## Equus caballus HACL1 (2-hydroxyacyl-CoA lyase 1) [A0A3Q2KZ54]

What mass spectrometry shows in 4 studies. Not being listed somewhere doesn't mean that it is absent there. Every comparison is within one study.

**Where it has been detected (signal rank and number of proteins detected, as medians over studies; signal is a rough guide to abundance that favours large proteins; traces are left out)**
• yolk sac fluid | rank 380 of 660 (1 study)
• left atrium | rank 1800 of 2800 (2 studies, 1700 to 2000)
• left ventricle | rank 2100 of 3600 (2 studies, 1600 to 2700)
• right atrium | rank 2000 of 3000 (1 study)
• right ventricle | rank 3000 of 4600 (1 study)